Title: eftud2 116 kDa U5 small nuclear ribonucleoprotein component, Danio rerio

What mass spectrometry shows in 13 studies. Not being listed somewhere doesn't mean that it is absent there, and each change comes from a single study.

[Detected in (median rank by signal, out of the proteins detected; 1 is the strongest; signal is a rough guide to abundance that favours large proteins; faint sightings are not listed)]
- sperm  rank 450 of 4700 (1 study)
- larval trunk  rank 590 of 5700 (1 study)
- PAC2 cells  rank 670 of 6400 (1 study)
- gastrointestinal tract  rank 380 of 1700 (1 study)
- gut  rank 210 of 480 (1 study)
- larva  rank 630 of 3700 (2 studies, 620 to 630)
- testis  rank 470 of 1100 (1 study)
- embryo  rank 620 of 1500 (1 study)
- atrium  rank 1500 of 5300 (1 study)
- ventricle  rank 1600 of 5000 (1 study)
- liver  rank 1800 of 5200 (1 study)
- endothelial cells  rank 1100 of 2000 (1 study)
- eye  rank 1600 of 2700 (1 study)